# Saccharomyces cerevisiae KRE9 (Cell wall synthesis protein KRE9)

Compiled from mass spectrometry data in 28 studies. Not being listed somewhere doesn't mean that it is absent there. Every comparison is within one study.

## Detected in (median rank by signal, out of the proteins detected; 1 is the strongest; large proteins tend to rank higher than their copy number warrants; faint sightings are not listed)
- cultured cells	no. 1800 of 3600 (24 studies, middle half 1200 to 2100)

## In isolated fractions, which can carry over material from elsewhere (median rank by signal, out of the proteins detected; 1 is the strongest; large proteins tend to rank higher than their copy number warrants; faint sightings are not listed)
- cultured cells, 12,000 g pellet	no. 590 of 3600 (1 study)
- cultured cells, vacuoles	no. 460 of 2100 (1 study)
- cultured cells, 24,000 g pellet	no. 630 of 3400 (1 study)
- cultured cells, 6,000 g pellet	no. 770 of 4000 (1 study)
- cultured cells, 3,000 g pellet	no. 970 of 3900 (1 study)
- cultured cells, 1,000 g pellet	no. 1100 of 3900 (1 study)

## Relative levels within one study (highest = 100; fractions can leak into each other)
- fractions of cultured cells: 30 kDa filter retentate 100, 50 kDa filter retentate 48, 100 kDa filter retentate 32
- fractions of cultured cells: 12,000 g pellet 100, 6,000 g pellet 91, 24,000 g pellet 77, 3,000 g pellet 77, down to cytosol 11

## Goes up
- diploid SK1 budding yeast cells | 10 h vs 0 h in sporulation medium | 2.6-fold (n=3)
- Saccharomyces cerevisiae cells grown on synthetic minimal glucose medium for 24 h | PMR1 deletion vs wild type | 1.5-fold (n=3)
- clarified lysate of Saccharomyces cerevisiae BY4742 cells from log-phase culture | desiccated and rehydrated soluble fraction vs total lysate | 2.2-fold (n=3)
- whole-cell homogenate of Saccharomyces cerevisiae (strain SSY122) cells grown in SCD medium | 8 mM DTT (2 h) vs untreated | 1.9-fold (n=3)